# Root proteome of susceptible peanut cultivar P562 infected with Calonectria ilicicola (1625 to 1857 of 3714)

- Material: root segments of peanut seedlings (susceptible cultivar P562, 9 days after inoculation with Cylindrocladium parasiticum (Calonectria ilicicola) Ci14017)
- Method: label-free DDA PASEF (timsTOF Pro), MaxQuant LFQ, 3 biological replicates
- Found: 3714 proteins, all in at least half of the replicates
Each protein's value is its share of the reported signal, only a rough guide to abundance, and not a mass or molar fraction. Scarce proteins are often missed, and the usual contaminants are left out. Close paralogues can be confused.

| id | protein name | abundance (ppm) | found in |
| --- | --- | --- | --- |
| RYR70256.1 | osmotin-like protein | 74 | 3/3 |
| RYQ85419.1 | aspartate aminotransferase, cytoplasmic | 73 | 3/3 |
| RYR45978.1 | MLP-like protein 34 | 73 | 3/3 |
| RYR36296.1 | serine hydroxymethyltransferase 3, chloroplastic-like | 73 | 3/3 |
| RYQ91233.1 | phosphoribosylaminoimidazole carboxylase, chloroplastic isoform X2 | 73 | 3/3 |
| RYR63153.1 | coatomer subunit zeta-2-like | 73 | 3/3 |
| RYQ79850.1 | plant UBX domain-containing protein 8 isoform X2 | 73 | 3/3 |
| RYR68903.1 | external alternative NAD(P)H-ubiquinone oxidoreductase B1, mitochondrial-like | 73 | 3/3 |
| RYR55267.1 | aspartate aminotransferase P2, mitochondrial | 73 | 3/3 |
| RYR74240.1 | 40S ribosomal protein S15-4 | 73 | 3/3 |
| RYR40137.1 | peptidyl-prolyl cis-trans isomerase FKBP62-like | 73 | 3/3 |
| RYR36553.1 | Golgi to ER traffic protein 4 homolog | 73 | 3/3 |
| RYR63073.1 | peroxidase A2-like | 73 | 2/3 |
| RYR49779.1 | glucan endo-1,3-beta-D-glucosidase | 73 | 3/3 |
| RYR06569.1 | protein SGT1 homolog | 73 | 3/3 |
| RYR02322.1 | trafficking protein particle complex subunit 6B | 73 | 3/3 |
| RYR57375.1 | leucine-rich repeat extensin-like protein 4 | 72 | 3/3 |
| RYR42862.1 | beta-galactosidase 8-like | 72 | 3/3 |
| RYR47276.1 | ATP-dependent zinc metalloprotease FTSH 4, mitochondrial-like | 72 | 3/3 |
| RYR01728.1 | pectinesterase-like | 72 | 3/3 |
| RYR44192.1 | alpha-N-acetylglucosaminidase | 72 | 3/3 |
| RYQ97173.1 | conglutin | 72 | 3/3 |
| RYR06812.1 | 13-hydroxylupanine O-tigloyltransferase-like | 72 | 3/3 |
| RYR35715.1 | bifunctional riboflavin biosynthesis protein RIBA 1, chloroplastic-like | 72 | 3/3 |
| RYR10744.1 | peptidyl-prolyl cis-trans isomerase Pin1 | 72 | 3/3 |
| RYR12259.1 | protein ROOT HAIR DEFECTIVE 3 homolog 2 | 72 | 3/3 |
| RYQ79162.1 | histidinol dehydrogenase, chloroplastic-like | 72 | 3/3 |
| RYQ92198.1 | probable glutathione S-transferase | 72 | 3/3 |
| RYR63693.1 | glycine-rich RNA-binding protein 2, mitochondrial-like | 72 | 3/3 |
| RYR73541.1 | protein tas-like | 72 | 3/3 |
| RYR38865.1 | PITH domain-containing protein At3g04780 | 71 | 3/3 |
| RYR46372.1 | elicitor-responsive protein 1 | 71 | 3/3 |
| RYQ92208.1 | probable glutathione S-transferase | 71 | 3/3 |
| RYR78257.1 | expansin-like B1 | 71 | 3/3 |
| RYR00638.1 | putative DUF21 domain-containing protein At3g13070, chloroplastic | 71 | 2/3 |
| RYQ99481.1 | probable acyl-activating enzyme 6 | 70 | 3/3 |
| RYQ79064.1 | probable aldo-keto reductase 2 | 70 | 3/3 |
| RYQ85820.1 | outer plastidial membrane protein porin-like | 70 | 3/3 |
| RYR30571.1 | probable sucrose-phosphate synthase | 70 | 3/3 |
| RYQ87273.1 | molybdate transporter 2 | 70 | 3/3 |
| RYQ81087.1 | palmitoyl-protein thioesterase 1-like isoform X1 | 70 | 3/3 |
| RYQ80078.1 | soluble inorganic pyrophosphatase-like | 70 | 3/3 |
| RYQ92762.1 | alpha-methyl-mannoside-specific lectin-like | 70 | 3/3 |
| RYR44235.1 | secoisolariciresinol dehydrogenase-like | 70 | 3/3 |
| RYQ84327.1 | 2-hydroxyisoflavanone dehydratase-like | 70 | 3/3 |
| RYR51115.1 | L-ascorbate oxidase homolog | 70 | 3/3 |
| RYR21811.1 | protein DETOXIFICATION 40-like | 70 | 3/3 |
| RYQ81677.1 | isoflavone reductase homolog | 70 | 3/3 |
| RYR35471.1 | REF/SRPP-like protein At1g67360 | 70 | 3/3 |
| RYR23300.1 | alpha carbonic anhydrase 7-like | 69 | 3/3 |
| RYR38979.1 | benzyl alcohol O-benzoyltransferase-like | 69 | 3/3 |
| RYR40186.1 | uric acid degradation bifunctional protein TTL isoform X2 | 69 | 3/3 |
| RYR46833.1 | peroxidase 4-like | 69 | 3/3 |
| RYR11293.1 | malate dehydrogenase, glyoxysomal-like | 69 | 3/3 |
| RYQ81123.1 | vacuolar protein sorting-associated protein 35A-like | 69 | 3/3 |
| RYR55091.1 | glucan endo-1,3-beta-glucosidase 5 | 69 | 3/3 |
| RYR41484.1 | probable carboxylesterase 2 | 69 | 3/3 |
| RYR78488.1 | lysosomal Pro-X carboxypeptidase | 68 | 3/3 |
| RYR70764.1 | glutathione S-transferase APIC-like isoform X1 | 68 | 3/3 |
| RYQ81394.1 | ATP-dependent Clp protease proteolytic subunit 4, chloroplastic | 68 | 3/3 |
| RYR34647.1 | UDP-glycosyltransferase 76F1-like | 68 | 3/3 |
| RYR68151.1 | early nodulin-like protein 2 | 68 | 3/3 |
| RYR40139.1 | glutathione S-transferase F9-like | 68 | 3/3 |
| RYR48019.1 | polypyrimidine tract-binding protein homolog 2 | 68 | 3/3 |
| RYR68992.1 | calcium-transporting ATPase 4, plasma membrane-type-like | 68 | 3/3 |
| RYR55872.1 | COP9 signalosome complex subunit 6a | 68 | 3/3 |
| RYR33529.1 | eukaryotic translation initiation factor 3 subunit L-like | 68 | 3/3 |
| RYQ97364.1 | ras-related protein RABA1f-like | 68 | 3/3 |
| RYQ88014.1 | 2-alkenal reductase (NADP(+)-dependent)-like | 68 | 3/3 |
| RYR44895.1 | alpha-mannosidase-like | 68 | 3/3 |
| RYR01423.1 | calcium-transporting ATPase 4, plasma membrane-type | 68 | 3/3 |
| RYR58483.1 | ribonuclease 3-like | 68 | 3/3 |
| RYQ80931.1 | 60S ribosomal protein L26-1 | 68 | 3/3 |
| RYQ87836.1 | plasminogen activator inhibitor 1 RNA-binding protein-like | 68 | 3/3 |
| RYR16879.1 | pentatricopeptide repeat-containing protein At4g32450, mitochondrial-like | 68 | 3/3 |
| RYR51870.1 | glucan endo-1,3-beta-glucosidase-like | 68 | 3/3 |
| RYR41742.1 | TOM1-like protein 2 | 68 | 3/3 |
| RYR50774.1 | methyl-CpG-binding domain-containing protein 11 | 68 | 3/3 |
| RYR70081.1 | 9-divinyl ether synthase-like | 68 | 3/3 |
| RYR34945.1 | arogenate dehydrogenase 1, chloroplastic-like | 67 | 3/3 |
| RYR64995.1 | serine/threonine-protein phosphatase PP2A-2 catalytic subunit-like | 67 | 3/3 |
| RYQ89329.1 | UDP-glucose flavonoid 3-O-glucosyltransferase 7-like | 67 | 3/3 |
| RYR52683.1 | peptidyl-prolyl cis-trans isomerase CYP19-3-like | 67 | 3/3 |
| RYR52698.1 | eIF-2-alpha kinase activator GCN1 | 67 | 3/3 |
| RYR32394.1 | flavin-containing monooxygenase FMO GS-OX-like 2 | 67 | 3/3 |
| RYR71381.1 | sorting nexin 1 | 67 | 3/3 |
| RYQ89798.1 | pyrrolidone-carboxylate peptidase-like | 67 | 3/3 |
| RYR11735.1 | ATP phosphoribosyltransferase 2, chloroplastic-like | 67 | 3/3 |
| RYR37395.1 | probable dolichyl-diphosphooligosaccharide--protein glycosyltransferase subunit 3B, partial[Arachis duranensis](predicted) | 67 | 3/3 |
| RYQ87887.1 | protein transport protein SEC23 | 67 | 3/3 |
| RYR76494.1 | probable enoyl-CoA hydratase 1, peroxisomal | 67 | 3/3 |
| RYR16248.1 | 1,4-dihydroxy-2-naphthoyl-CoA thioesterase 1-like | 67 | 3/3 |
| RYR67749.1 | glutaredoxin-C4 | 66 | 3/3 |
| RYR12786.1 | glucan endo-1,3-beta-glucosidase, basic isoform-like | 66 | 3/3 |
| RYR03309.1 | 40S ribosomal protein S23 | 66 | 3/3 |
| RYR22031.1 | putative quinone-oxidoreductase homolog, chloroplastic | 66 | 3/3 |
| RYQ94903.1 | annexin D4 | 66 | 3/3 |
| RYR65750.1 | bifunctional 3-dehydroquinate dehydratase/shikimate dehydrogenase, chloroplastic-like isoform X1 | 66 | 3/3 |
| RYR43924.1 | reticulon-4-interacting protein 1, mitochondrial | 66 | 3/3 |
| RYR56973.1 | annexin D5-like | 66 | 3/3 |
| RYQ84739.1 | 4-alpha-glucanotransferase, chloroplastic/amyloplastic | 66 | 3/3 |
| RYR00797.1 | fimbrin-5 | 66 | 3/3 |
| RYQ86261.1 | probable endo-1,3(4)-beta-glucanase ARB_01444 | 66 | 3/3 |
| RYR16780.1 | glutathione S-transferase U12-like | 66 | 3/3 |
| RYR64345.1 | tetrahydrocannabinolic acid synthase-like | 66 | 3/3 |
| RYR68092.1 | VAMP-like protein YKT61 | 66 | 3/3 |
| RYR78655.1 | nicotinate phosphoribosyltransferase 2-like | 65 | 3/3 |
| RYR56911.1 | glutamate decarboxylase-like isoform X2 | 65 | 3/3 |
| RYR60455.1 | glycine-rich RNA-binding protein blt801-like | 65 | 3/3 |
| RYR56781.1 | 3-oxo-Delta(4,5)-steroid 5-beta-reductase | 65 | 3/3 |
| RYR45755.1 | protein argonaute 4-like | 65 | 3/3 |
| RYR65925.1 | protein DMR6-LIKE OXYGENASE 2-like | 65 | 3/3 |
| RYR71803.1 | serine/threonine-protein phosphatase BSL1 | 65 | 3/3 |
| RYR34712.1 | 26S proteasome non-ATPase regulatory subunit 7 homolog A | 65 | 3/3 |
| RYR05006.1 | protoporphyrinogen oxidase, chloroplastic/mitochondrial | 65 | 3/3 |
| RYR74778.1 | dnaJ protein homolog 1-like | 65 | 3/3 |
| RYR56710.1 | probable alpha,alpha-trehalose-phosphate synthase | 65 | 3/3 |
| RYR64389.1 | SEC1 family transport protein SLY1 | 64 | 3/3 |
| RYQ93106.1 | eukaryotic translation initiation factor 5B | 64 | 3/3 |
| RYR33012.1 | 40S ribosomal protein S19-1 | 64 | 3/3 |
| RYR72374.1 | ferritin-2, chloroplastic-like | 64 | 3/3 |
| RYR24610.1 | elongation factor 1-gamma | 64 | 3/3 |
| RYR27909.1 | enhancer of mRNA-decapping protein 4-like isoform X3 | 64 | 3/3 |
| RYR11887.1 | ATP-dependent (S)-NAD(P)H-hydrate dehydratase isoform X2 | 64 | 3/3 |
| RYR15015.1 | 4-hydroxy-tetrahydrodipicolinate synthase, chloroplastic-like | 64 | 3/3 |
| RYQ93978.1 | carboxylesterase 1 | 64 | 3/3 |
| RYR34070.1 | aminoacyl tRNA synthase complex-interacting multifunctional protein 1 | 64 | 3/3 |
| RYR68303.1 | UBP1-associated protein 2C | 64 | 3/3 |
| RYR31037.1 | primary amine oxidase-like | 64 | 3/3 |
| RYQ81590.1 | probable mannitol dehydrogenase | 63 | 3/3 |
| RYR63985.1 | maf-like protein DDB_G0281937 isoform X4 | 63 | 3/3 |
| RYR07141.1 | glucuronokinase 1 | 63 | 3/3 |
| RYQ79264.1 | stilbene synthase 1 | 63 | 3/3 |
| RYR16446.1 | probable LRR receptor-like serine/threonine-protein kinase At4g08850 | 63 | 3/3 |
| RYR71283.1 | threonine dehydratase biosynthetic, chloroplastic | 63 | 3/3 |
| RYR63717.1 | multiple organellar RNA editing factor 8, chloroplastic/mitochondrial-like isoform X1 | 62 | 3/3 |
| RYR56997.1 | dihydropyrimidine dehydrogenase (NADP(+)), chloroplastic | 62 | 3/3 |
| RYR15161.1 | protein-lysine N-methyltransferase Mettl10 | 62 | 3/3 |
| RYR07807.1 | probable glutathione S-transferase | 62 | 3/3 |
| RYR32247.1 | GDSL esterase/lipase 1-like | 62 | 3/3 |
| RYR19405.1 | puromycin-sensitive aminopeptidase isoform X1 | 62 | 3/3 |
| RYR37890.1 | exocyst complex component EXO70A1-like | 62 | 3/3 |
| RYQ98290.1 | alcohol dehydrogenase 1-like | 62 | 3/3 |
| RYR34168.1 | peroxidase 5-like | 62 | 3/3 |
| RYQ95667.1 | adenylosuccinate lyase-like | 62 | 3/3 |
| RYR60067.1 | glucan endo-1,3-beta-glucosidase | 62 | 3/3 |
| RYR18692.1 | endonuclease 1-like | 62 | 3/3 |
| RYQ82990.1 | urease isoform X1 | 62 | 3/3 |
| RYQ90182.1 | pentatricopeptide repeat-containing protein At2g37230-like | 62 | 3/3 |
| RYR73681.1 | arginine biosynthesis bifunctional protein ArgJ, chloroplastic | 62 | 3/3 |
| RYR14198.1 | protein C2-DOMAIN ABA-RELATED 7-like | 62 | 3/3 |
| RYR06313.1 | 60S ribosomal protein L7-2-like | 62 | 3/3 |
| RYQ79066.1 | probable aldo-keto reductase 2 isoform X1 | 62 | 3/3 |
| RYR17681.1 | TPR repeat-containing thioredoxin TDX | 61 | 3/3 |
| RYR48821.1 | protein canopy-1 | 61 | 3/3 |
| RYR04073.1 | 4-alpha-glucanotransferase DPE2 | 61 | 3/3 |
| RYR23551.1 | crocetin glucosyltransferase, chloroplastic-like | 61 | 3/3 |
| RYR79533.1 | gamma-interferon-inducible lysosomal thiol reductase | 61 | 3/3 |
| RYR52548.1 | bifunctional 3-dehydroquinate dehydratase/shikimate dehydrogenase, chloroplastic-like | 61 | 3/3 |
| RYR69767.1 | probable nucleolar protein 5-1 | 61 | 3/3 |
| RYR69887.1 | synaptotagmin-2-like | 61 | 3/3 |
| RYR60611.1 | 60S ribosomal protein L34 | 61 | 3/3 |
| RYR42107.1 | NADPH--cytochrome P450 reductase | 61 | 3/3 |
| RYR23096.1 | ATP-dependent zinc metalloprotease FTSH 10, mitochondrial-like | 61 | 3/3 |
| RYR16136.1 | malonyl-CoA:anthocyanidin 5-O-glucoside-6-O-malonyltransferase-like | 61 | 3/3 |
| RYQ99945.1 | phosphoinositide phospholipase C 2-like | 61 | 3/3 |
| RYR26047.1 | polygalacturonase inhibitor 2-like | 61 | 3/3 |
| RYR14177.1 | succinate dehydrogenase subunit 6, mitochondrial-like | 61 | 3/3 |
| RYR16298.1 | polyvinylalcohol dehydrogenase-like | 61 | 3/3 |
| RYR02806.1 | probable inactive purple acid phosphatase 29 | 60 | 3/3 |
| RYQ82417.1 | enoyl-CoA delta isomerase 2, peroxisomal-like | 60 | 3/3 |
| RYR11091.1 | PI-PLC X domain-containing protein At5g67130-like | 60 | 3/3 |
| RYR27491.1 | SKP1-like protein 1B | 60 | 3/3 |
| RYR32745.1 | ultraviolet-B receptor UVR8-like | 60 | 3/3 |
| RYR24217.1 | anthranilate N-methyltransferase-like | 60 | 3/3 |
| RYR76179.1 | putative lactoylglutathione lyase | 60 | 3/3 |
| RYR60290.1 | probable trehalase isoform X1 | 60 | 3/3 |
| RYQ91052.1 | probable aminopyrimidine aminohydrolase, mitochondrial | 60 | 3/3 |
| RYQ81316.1 | ABC transporter E family member 2 | 60 | 3/3 |
| RYR63942.1 | calcium-dependent protein kinase 26 | 60 | 3/3 |
| RYQ81429.1 | UDP-glycosyltransferase 73C5-like | 60 | 3/3 |
| RYR24396.1 | glucose-6-phosphate 1-dehydrogenase, cytoplasmic isoform-like | 60 | 3/3 |
| RYQ79403.1 | GTP-binding protein SAR1A-like | 59 | 3/3 |
| RYR47693.1 | ubiquitin-fold modifier 1 | 59 | 3/3 |
| RYR52159.1 | probable polygalacturonase | 59 | 3/3 |
| RYQ80928.1 | calcium-transporting ATPase 2, plasma membrane-type-like | 59 | 3/3 |
| RYR65290.1 | protein DJ-1 homolog D | 59 | 3/3 |
| RYR68032.1 | probable 3-hydroxyisobutyrate dehydrogenase-like 1, mitochondrial | 59 | 3/3 |
| RYR75271.1 | probably inactive leucine-rich repeat receptor-like protein kinase At5g48380 isoform X1 | 59 | 3/3 |
| RYR16459.1 | subtilisin-like protease Glyma18g48580 | 59 | 3/3 |
| RYR42753.1 | THO complex subunit 4A | 59 | 3/3 |
| RYR79656.1 | serpin-ZX-like | 59 | 3/3 |
| RYR06908.1 | eukaryotic translation initiation factor 6-2-like | 59 | 3/3 |
| RYR72075.1 | vestitone reductase-like | 59 | 2/3 |
| RYR17085.1 | peroxisomal (S)-2-hydroxy-acid oxidase GLO1-like | 59 | 3/3 |
| RYR71108.1 | 3-phosphoshikimate 1-carboxyvinyltransferase 2 | 59 | 3/3 |
| RYR51042.1 | diaminopimelate epimerase, chloroplastic | 59 | 3/3 |
| RYR65327.1 | sucrose synthase 5 isoform X1 | 59 | 3/3 |
| RYR53017.1 | probable mediator of RNA polymerase II transcription subunit 37c | 59 | 3/3 |
| RYR50857.1 | dystrophia myotonica WD repeat-containing protein-like | 59 | 3/3 |
| RYR70902.1 | basic 7S globulin-like | 59 | 3/3 |
| RYR63464.1 | ras-related protein RABD1-like | 59 | 3/3 |
| RYR63419.1 | calcium-dependent protein kinase-like | 59 | 3/3 |
| RYR07177.1 | nuclear pore complex protein GP210 | 59 | 3/3 |
| RYR32585.1 | superoxide dismutase | 59 | 3/3 |
| RYR23908.1 | CAAX prenyl protease 1 homolog | 59 | 3/3 |
| RYR75361.1 | UMP-CMP kinase 3-like | 58 | 3/3 |
| RYR20467.1 | feruloyl CoA ortho-hydroxylase 1-like | 58 | 3/3 |
| RYR63521.1 | peptide methionine sulfoxide reductase B5-like | 58 | 3/3 |
| RYR60315.1 | probable 2,3-bisphosphoglycerate-independent phosphoglycerate mutase | 58 | 3/3 |
| RYR46941.1 | ABC transporter B family member 25, mitochondrial | 58 | 3/3 |
| RYR49668.1 | ATP-dependent 6-phosphofructokinase 3-like isoform X1 | 58 | 3/3 |
| RYR07481.1 | proline-rich receptor-like protein kinase PERK1 | 58 | 3/3 |
| RYR25958.1 | subtilisin-like protease SBT3.4 | 58 | 3/3 |
| RYR68637.1 | ketol-acid reductoisomerase, chloroplastic-like | 58 | 3/3 |
| RYR28622.1 | PI-PLC X domain-containing protein At5g67130-like | 58 | 3/3 |
| RYR75591.1 | protein SAD1/UNC-84 domain protein 1-like | 58 | 3/3 |
| RYR77979.1 | ATP-dependent Clp protease ATP-binding subunit CLPT2, chloroplastic-like isoform X1 | 58 | 3/3 |
| RYR02070.1 | GDSL esterase/lipase At1g09390 | 58 | 3/3 |
| RYR15260.1 | DEAD-box ATP-dependent RNA helicase 8-like | 57 | 3/3 |
| RYR17264.1 | E3 ubiquitin-protein ligase UPL1-like | 57 | 3/3 |
| RYR20670.1 | phosphopantothenate--cysteine ligase 2-like isoform X2 | 57 | 3/3 |
| RYR79263.1 | probable ADP-ribosylation factor GTPase-activating protein AGD8 | 57 | 3/3 |
| RYR36985.1 | 2-heptyl-3-hydroxy-4(1H)-quinolone synthase-like | 57 | 3/3 |
| RYR01557.1 | peroxidase 3-like | 57 | 3/3 |
| RYQ96741.1 | proton pump-interactor 1-like | 57 | 3/3 |
| RYR75341.1 | ribose-phosphate pyrophosphokinase 1 isoform X1 | 57 | 3/3 |
| RYQ94106.1 | adenylate kinase 4-like | 57 | 3/3 |
| RYR60685.1 | inositol hexakisphosphate and diphosphoinositol-pentakisphosphate kinase 2-like isoform X2[Arachis ipaensis](predicted) | 57 | 3/3 |
| RYR33102.1 | granule-bound starch synthase 2, chloroplastic/amyloplastic-like | 57 | 3/3 |
| RYR22810.1 | phenylalanine--tRNA ligase alpha subunit, cytoplasmic | 57 | 3/3 |
| RYR76023.1 | cullin-associated NEDD8-dissociated protein 1 | 57 | 3/3 |
| RYR11418.1 | ATP synthase subunit epsilon, mitochondrial | 57 | 3/3 |